# Metabolite changes in Plasmodium falciparum-infected red blood cells treated with KAI407

Magnetically enriched human red blood cells carrying trophozoite-stage Plasmodium falciparum 3D7 were exposed for 2.5 hours to KAI407 at ten times its growth-inhibitory concentration and compared with untreated infected cells. KAI407 is an imidazopyrazine antimalarial that inhibits the parasite's phosphatidylinositol 4-kinase (PI4K). Metabolites were measured by reversed-phase LC-MS in negative ion mode.

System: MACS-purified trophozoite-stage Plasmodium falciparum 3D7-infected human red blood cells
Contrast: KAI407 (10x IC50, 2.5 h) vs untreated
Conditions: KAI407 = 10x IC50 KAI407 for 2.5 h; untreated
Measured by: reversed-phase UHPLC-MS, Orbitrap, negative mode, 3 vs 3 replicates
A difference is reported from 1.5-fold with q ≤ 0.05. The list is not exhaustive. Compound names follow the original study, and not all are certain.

Of 143 compounds tested, 1 was higher and 2 lower in “KAI407” than in “untreated”.

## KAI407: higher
CMP  1.8-fold, 3/3 agree

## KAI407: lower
Asp-Leu-His  1.7-fold, 3/3 agree
Pro-Val-Asn-Phe  1.6-fold, 3/3 agree

Asp-Leu-His and Pro-Val-Asn-Phe are short peptides matching haemoglobin sequences, produced as the parasite digests host haemoglobin in its food vacuole. Overall the metabolic response at this time point is small.